3-Methylglutaric acid

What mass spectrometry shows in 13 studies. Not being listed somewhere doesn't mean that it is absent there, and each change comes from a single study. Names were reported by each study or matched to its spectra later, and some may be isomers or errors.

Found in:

- urine (Homo sapiens) | 3 studies
- blood plasma (Homo sapiens) | 2 studies
- milk (Capra hircus) | 1 study
- blood serum (Homo sapiens) | 1 study
- red blood cells (Homo sapiens) | 1 study
- red blood cells (Homo sapiens with Babesia divergens) | 1 study
- pupa (Megachile rotundata) | 1 study
- cerebrospinal fluid (Mus musculus) | 1 study
- heart (Mus musculus) | 1 study
- splenic Tfh cells (Mus musculus) | 1 study
- urine (Rattus norvegicus) | 1 study

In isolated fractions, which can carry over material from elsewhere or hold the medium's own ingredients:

- erythrocyte culture medium, culture medium (Homo sapiens) | 1 study
- erythrocyte culture medium, culture medium (Homo sapiens with Babesia divergens) | 1 study

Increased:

- Babesia divergens infection vs uninfected — culture supernatant of human A+ erythrocyte cultures — 3x (n=5)
- melanized pupae vs red-eye pupae — whole pupae of the alfalfa leafcutting bee Megachile rotundata — 2x (n=20)
- last week before death vs more than 12 weeks before death — urine of patients with lung cancer — 2.8x (n=25)
- 2 weeks before death vs more than 12 weeks before death — urine of patients with lung cancer — 2x (n=18)